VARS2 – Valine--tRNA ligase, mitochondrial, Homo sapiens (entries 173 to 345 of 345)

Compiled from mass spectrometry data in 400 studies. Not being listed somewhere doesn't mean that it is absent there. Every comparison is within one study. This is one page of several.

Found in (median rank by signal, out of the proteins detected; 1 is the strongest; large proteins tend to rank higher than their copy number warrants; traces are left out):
ES-2 cells | rank 3300 of 4800 (1 study)
SUM159PT cells | rank 3800 of 6400 (2 studies, 3100 to 4600)
liver sinusoidal endothelial cells | rank 4000 of 6800 (1 study)
Mono-Mac-6 cells | rank 3700 of 6000 (1 study)
ME-1 cells | rank 3700 of 5800 (1 study)
choroid plexus organoids | rank 3900 of 6300 (1 study)
A549 cells | rank 4400 of 8000 (10 studies, middle half 4000 to 5200)
ML-2 cells | rank 3700 of 5800 (1 study)
K029A cells | rank 4000 of 6600 (1 study)
adrenal gland | rank 3900 of 6300 (1 study)
NALM-6 cells | rank 4400 of 8100 (1 study)
brain | rank 3900 of 6300 (1 study)
iPSC-derived macrophages | rank 4700 of 9100 (1 study)
HFFF-TERT fibroblasts (Homo sapiens with Human betaherpesvirus 5) | rank 4400 of 7800 (1 study)
VCaP cells | rank 4200 of 7100 (1 study)
embryonic stem cells | rank 4500 of 8100 (4 studies, 2300 to 4700)
tumor | rank 3900 of 6200 (1 study)
pancreatic cancer cells | rank 4200 of 7000 (2 studies, 3800 to 4600)
right atrium | rank 3600 of 5200 (1 study)
SK-N-BE(2) cells (Homo sapiens with Human alphaherpesvirus 3) | rank 3700 of 5600 (1 study)
HCT116 cells | rank 4100 of 6700 (11 studies, middle half 3600 to 4500)
retinal pigment epithelium | rank 4200 of 7100 (1 study)
DU145 cells | rank 3900 of 6000 (1 study)
urothelial cells (Homo sapiens with BK polyomavirus) | rank 4400 of 7500 (1 study)
HaCaT cells (Homo sapiens with Human alphaherpesvirus 1) | rank 4100 of 6600 (1 study)
cancer cell lines | rank 4200 of 6900 (2 studies, 4000 to 4500)
gastric cancer cell lines | rank 4400 of 7500 (1 study)
LS174T cells | rank 3900 of 6000 (1 study)
interventricular septum | rank 3800 of 5400 (1 study)
NB4 cells | rank 3900 of 6000 (1 study)
T-ALL cells | rank 4400 of 7500 (1 study)
HMC3 cells | rank 4600 of 8200 (1 study)
CD34+ hematopoietic stem/progenitor cells | rank 4300 of 7000 (1 study)
MM6 cells | rank 4000 of 5900 (1 study)
MD55A3 cells | rank 4500 of 7700 (1 study)
iPSC-derived cardiac cells | rank 4300 of 6800 (1 study)
cultured adipocytes | rank 4000 of 6000 (1 study)
Hep3B2.1-7 cells | rank 4200 of 6600 (1 study)
intestinal organoid monolayers (Homo sapiens with microbial community) | rank 4100 of 6300 (1 study)
SH-SY5Y cells | rank 5000 of 9000 (6 studies, 4000 to 5600)
EGI-1 cells | rank 4000 of 5800 (1 study)
A-498 cells | rank 4500 of 7400 (1 study)
MEG-01 cells | rank 4500 of 7300 (2 studies, 4400 to 4600)
mobilized peripheral blood CD34+ cells | rank 4800 of 8300 (1 study)
MIA PaCa-2 cells | rank 4400 of 7000 (3 studies, 3200 to 4900)
OCI-AML3 cells | rank 4100 of 6000 (1 study)
A549-ACE2 cells (Homo sapiens with Severe acute respiratory syndrome coronavirus 2) | rank 4200 of 6300 (1 study)
1BR3-hTERT cells | rank 4500 of 7400 (1 study)
A549-ACE2 cells | rank 4200 of 6300 (1 study)
SW480 cells | rank 4400 of 6800 (2 studies, 3800 to 5000)
SW620 cells | rank 4500 of 7200 (2 studies, 4500 to 4600)
PLB-985 cells | rank 4100 of 5900 (1 study)
SK-MEL-2 cells | rank 4300 of 6600 (1 study)
HaCaT cells | rank 4900 of 8400 (3 studies, 4300 to 5300)
IMR-90 cells | rank 4600 of 7500 (1 study)
synovial membrane | rank 4500 of 7000 (1 study)
OVCAR-3 cells | rank 5000 of 8700 (2 studies, 3900 to 6200)
SNU-423 cells | rank 4400 of 6600 (1 study)
iPSC-derived neuronal cells | rank 4700 of 7600 (1 study)
HEK293 Flp-In cells | rank 5000 of 8400 (1 study)
LP-1 cells | rank 4900 of 8100 (1 study)
PANC-1 cells | rank 4800 of 7800 (3 studies, 3700 to 5400)
MAST109 cells | rank 5100 of 8700 (1 study)
DAOY cells | rank 4600 of 7000 (1 study)
white matter | rank 4600 of 6900 (1 study)
Flp-In T-REx 293 cells | rank 5000 of 8300 (1 study)
hESC-derived organoids | rank 4700 of 7200 (1 study)
placenta barrier model | rank 4600 of 7000 (1 study)
MV4-11 cells | rank 5100 of 8400 (2 studies, 4200 to 5900)
PSN1 cells | rank 5300 of 8900 (1 study)
liver metastasis | rank 4700 of 7000 (1 study)
OPM-2 cells | rank 5000 of 8100 (1 study)
embryoid bodies | rank 4800 of 7200 (1 study)
HUVEC | rank 5000 of 7700 (2 studies, 3900 to 6100)
Merkel cell carcinoma xenograft tumor (Homo sapiens with Mus musculus) | rank 5900 of 11000 (1 study)
BE(2)-C cells | rank 5000 of 7400 (1 study)
brain endothelial cells | rank 5400 of 8500 (1 study)
lung | rank 5900 of 9800 (2 studies, 4300 to 7400)
colon organoids | rank 5100 of 7500 (1 study)
leukemic stem/progenitor cells | rank 5300 of 7800 (1 study)
foreskin fibroblasts | rank 5700 of 9000 (1 study)
ovarian tumor | rank 5800 of 8900 (1 study)
lentoid bodies | rank 5700 of 8700 (1 study)
HT-29 cells | rank 5700 of 8600 (2 studies, 4900 to 6600)
aortic endothelial cells | rank 5700 of 8600 (1 study)
SW1463 cells | rank 5800 of 8600 (1 study)
kidney endothelial cells | rank 5700 of 8500 (1 study)
lung endothelial cells | rank 5700 of 8500 (1 study)
DLD-1 cells | rank 6000 of 8900 (3 studies, 4500 to 6000)
colorectal tumor | rank 6400 of 10000 (1 study)
Mast97 cells | rank 6000 of 8700 (1 study)

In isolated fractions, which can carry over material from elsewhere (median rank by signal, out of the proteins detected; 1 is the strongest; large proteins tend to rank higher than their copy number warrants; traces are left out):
SH-SY5Y cells, mitochondria | rank 350 of 3000 (1 study)
U2OS cells, mitochondria | rank 350 of 2100 (1 study)
K562 cells, mitochondria | rank 630 of 3100 (1 study)
PC-3 cells, membranes | rank 780 of 4600 (1 study)
HEK293 cells, mitochondria | rank 1000 of 5200 (4 studies, 760 to 1800)
PC-3 cells, extracellular vesicles | rank 1000 of 3600 (1 study)

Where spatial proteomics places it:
mitochondrion | U2OS cells, Flp-In 293 cells, MRC-5 cells, fibroblasts, liver, HEK293 cells, SGBS adipocytes, A549 cells

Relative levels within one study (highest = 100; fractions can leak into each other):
hepatocytes 100, liver sinusoidal endothelial cells 15, Kupffer cells 12, hepatic stellate cells 6
KG-1 cells 100, EOL-1 cells 79, SD-1 cells 65, KG-1a cells 61, down to MV4-11 cells 9
SK-MEL-1 cells 100, SH-4 cells 67, G-361 cells 22, A375 cells 19, down to RPMI-7951 cells 11
BE-13 cells 100, PEER cells 67, CCRF-SB cells 54, COG-LL-356h cells 44, down to NALM-6 cells 2
HepG2 cells 100, PLC/PRF/5 cells 44, HLF cells 35, SNU-387 cells 33, down to Huh7 cells 12
NCI-H2030 cells 100, Jurkat cells 69, SK-MEL-2 cells 65, K562 cells 56, down to BLM cells 18
SW1990 cells 100, MIA PaCa-2 cells 12, PANC-1 cells 10, AsPC-1 cells 8, down to HPAC cells 1
Jurkat cells 100, LNCaP cells 93, U2OS cells 81, RKO cells 73, down to A549 cells 11
HepG2 cells 100, PLC/PRF/5 cells 44, HLF cells 35, SNU-387 cells 32, down to PH5CM-LTb1 cells 9
IGROV1 cells 100, OVSAHO cells 48, JHOC-5 cells 47, A2780 cells 43, down to KURAMOCHI cells 15
fractions of MDA-MB-231 cells: motile vesicles 100, blebbisomes 53, large extracellular vesicles 33, small extracellular vesicles 10

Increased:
primary B cells isolated from human peripheral blood and cultured; EBV infection (4 days) vs uninfected: 1.4x (n=3)
primary B cells isolated from human peripheral blood and cultured; EBV infection (7 days) vs uninfected: 1.4x (n=3)
primary B cells isolated from human peripheral blood and cultured; EBV infection (14 days) vs uninfected: 1.5x (n=3)
primary B cells isolated from human peripheral blood and cultured; EBV infection (28 days) vs uninfected: 1.5x (n=3)
primary normal human bronchial epithelial cells (NHBE) grown in culture; DZNep vs vehicle, SARS-CoV infected: 2.2x (n=6)
laser-microdissected epithelial cells from human fallopian tube lesions and high-grade serous carcinoma; invasive carcinoma vs FOXJ1-negative epithelium: 1.6x (n=6)
human HEK293T cells; chronic heat stress 39 °C for 4 days vs 37 °C, Hsp90β knockout: 1.6x (n=3)
human HMC3 microglial cells; Torin2 (24 h) vs DMSO: 2.1x (n=3)
human induced pluripotent stem cells 201B7 vs human dermal fibroblasts HDF1388 in culture; iPSC 201B7 vs parental dermal fibroblasts: 36x (n=3)
human Ff-I01 iPSCs differentiated into hepatocyte-like cells in 2D culture; day 13 of differentiation vs day 0 iPSCs: 1.3x (n=3)
human Ff-I01 iPSCs differentiated into hepatocyte-like cells in 2D culture; day 17 of differentiation vs day 0 iPSCs: 2x (n=2)
immortalized human KM155C25 skeletal muscle satellite cells; differentiation day 3 (72 h) vs proliferating myoblasts (day -1): 1.5x (n=3)
immortalized human KM155C25 skeletal muscle satellite cells; differentiation day 4 (96 h) vs proliferating myoblasts (day -1): 2x (n=3)
immune cell-depleted cell pellets (tumor, hepatocyte and stromal cells) from liver tissue of patients with hepatocellular carcinoma; hepatocellular carcinoma tumor vs adjacent non-tumorous liver: 2.1x (n=29)
human MCF-7 breast cancer cells FACS-sorted from 3D spheroids; co-culture with neural progenitor cells vs spheroids alone: 1.4x (n=4)
human NB1 neuroblastoma cells; ALKAL2 with lorlatinib vs ALKAL2 alone, 24 h: 1.3x (n=2)
human RPE1 cells arrested in G1 with palbociclib; palbociclib alone (enlarged) vs palbociclib plus Torin1 for 6 days: 1.8x (n=3)
human SH-SY5Y neuroblastoma cells; retinoic acid in 10% FBS for 6 days vs undifferentiated: 2.2x (n=3)
human SH-SY5Y neuroblastoma cells; retinoic acid then retinoic acid plus TPA in 10% FBS for 6 days vs undifferentiated: 1.8x (n=3)
human SH-SY5Y neuroblastoma cells; retinoic acid then retinoic acid plus TPA in 3% FBS for 6 days vs undifferentiated: 1.7x (n=3)
human SW620 colorectal adenocarcinoma cells vs human SW480 colorectal adenocarcinoma cells; SW620 vs SW480 cells: 1.4x (n=3)
human naive pluripotent stem cells differentiated in 2D culture toward trophectoderm; 2% DMSO vs N2B27 medium without DMSO: 1.7x

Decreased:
human DU145 prostate cancer cells; GC7 vs untreated: 2.7x (n=3)
human HCT116 colorectal cancer cells; BRG1 knockout after 8 months vs early time point: 1.4x (n=2)
human HCT116 cells; indisulam (24 h) vs DMSO: 1.8x (n=6)
human HEK-293 cells with a doxycycline-inducible GFP-TDP-43 wild type transgene; doxycycline induction of GFP-TDP-43 wild type vs uninduced: 4.7x (n=4)
H9 human embryonic stem cells differentiating into induced neurons by NGN2 induction; day 10 vs day 0 of neuronal differentiation: 1.3x (n=2)
H9 human embryonic stem cells differentiating into induced neurons by NGN2 induction; day 12 vs day 0 of neuronal differentiation: 1.5x (n=2)
human iPSC-derived endothelial cells vs human induced pluripotent stem cells; iPSC-derived endothelial cells (day 21) vs undifferentiated iPSCs: 2.8x (n=3)
human Ff-I01 iPSCs differentiated into hepatocyte-like cells in 2D culture; day 4 of differentiation vs day 0 iPSCs: 2.1x (n=2)
human Ff-I01 iPSCs differentiated into hepatocyte-like cells in 2D culture; day 7 of differentiation vs day 0 iPSCs: 1.6x (n=3)
human Ff-I01 iPSCs differentiated into hepatocyte-like cells in 2D culture; day 9 of differentiation vs day 0 iPSCs: 1.5x (n=3)
human K029A melanoma cells; chronic BRAF-inhibitor resistant vs parental, both DMSO-treated: 1.7x (n=3)
formalin-fixed paraffin-embedded liver tissue from patients with hepatocellular carcinoma; lymphocyte-rich hepatocellular carcinoma vs adjacent normal tissue: 1.7x (n=13)
human LUHMES cells differentiated towards neurons in culture; day 15 of differentiation vs day 0, wild type: 2.3x (n=3)
human MCF10A cells; TGF-β1 (10 days) vs untreated: 1.7x (n=2)
human MDA-MB-231 triple-negative breast cancer cells; TR-57 (150 nM, 48 h) vs DMSO vehicle: quantified only in DMSO control (n=11)
human MDA-MB-435 cells; CPYPP (10 µM, 24 h) vs untreated: 1.7x (n=2)
human RD embryonal rhabdomyosarcoma cells; STAU1 knockdown vs control: 1.6x (n=3)
human U1 promonocytic cells latently infected with HIV-1; DON plus prostratin vs untreated: 1.3x (n=3)
human umbilical vein endothelial cells (HUVEC) cultured under flow or static conditions; oscillatory shear stress vs static: 1.5x (n=4)

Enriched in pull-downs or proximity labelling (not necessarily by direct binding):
streptavidin pull-downs of BioID-labelled proteins from human Flp-In T-REx 293 cells; PIH1D1 BioID vs EGFP BioID, starvation: quantified only in PIH1D1 starved (n=3)
streptavidin pull-downs of BioID-labelled proteins from human Flp-In T-REx 293 cells; UXT BioID vs EGFP BioID, with FBS: quantified only in UXT FBS (n=3)
streptavidin pull-downs of BioID-labelled proteins from human Flp-In T-REx 293 cells; UXT BioID vs EGFP BioID, starvation: quantified only in UXT starved (n=3)
GFP-Trap pull-downs from human HEK-293 T-REx Flp-In cells; GFP-METTL9 pull-down vs GFP alone: quantified only in GFP-METTL9 (n=3)
streptavidin pull-downs of biotinylated proteins from mitochondria of human HEK293 Flp-In T-REx cells expressing BirA* fusions; GTPBP8-BirA* vs mitochondrial targeting sequence-BirA* control: 3.9x (n=3)
streptavidin pull-downs of biotinylated proteins from mitochondria of human HEK293 Flp-In T-REx cells expressing BirA* fusions; GTPBP8 S124A-BirA* vs mitochondrial targeting sequence-BirA* control: 4.1x (n=3)
streptavidin pull-downs of biotin-labelled proteins from human HEK293 cells expressing mitochondrial matrix-targeted APEX2; MTS-APEX2 labelling pull-down vs negative control: 69x (n=3)
anti-FLAG pull-downs from mitochondria of human HEK293T Flp-In T-REx cells; GTPBP5::FLAG pull-down vs control HEK293T FLAG pull-down: quantified only in GTPBP5::FLAG bait (n=2)
Strep-Tactin pull-downs from human HEK293T cell lysate; ubiquitin pull-down vs empty beads: quantified only in ubiquitin (n=3)
RNA-binding protein pull-downs from human Jurkat T cells co-incubated with EVs from RBE cells; EV RNA-tagged pull-down vs control, 3 h co-incubation: 8x (n=3)
RNA-binding protein pull-downs from human Jurkat T cells co-incubated with EVs from RBE cells; EV RNA-tagged pull-down vs control, 5 h co-incubation: 7.9x (n=3)

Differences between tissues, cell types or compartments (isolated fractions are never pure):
laser-microdissected epithelial cells from human fallopian tube lesions and high-grade serous carcinoma; FOXJ1-positive vs FOXJ1-negative epithelium: 1.6x higher (n=25)
Homo sapiens; foreskin fibroblasts vs H9 embryonic stem cells: 1.5x lower (n=3)
Homo sapiens HEK293F cells; nuclear fraction vs cytoplasmic fraction: quantified only in cytoplasm input (n=4)
Homo sapiens; hepatic stellate cells vs hepatocytes: 13x lower (n=3)
Homo sapiens; HepG2 cells vs PH5CH hepatocytes: 7x higher (n=3)
Homo sapiens; HLE cells vs PH5CH hepatocytes: 2.3x higher (n=3)
Homo sapiens; KURAMOCHI vs OVSAHO cells: 3.2x lower (n=6)
Homo sapiens; KURAMOCHI vs CAOV3 cells: 1.7x lower (n=6)
Homo sapiens; liver sinusoidal endothelial cells vs hepatocytes: 6.3x lower (n=3)
extracellular vesicles from human MDA-MB-231 breast cancer cells; MoVes vs small EVs: 9.8x higher (n=3)
human neural stem cells; nucleus vs whole cell input: 1.5x lower (n=4)
human neural stem cells; nucleus vs cytosol: 1.7x lower (n=4)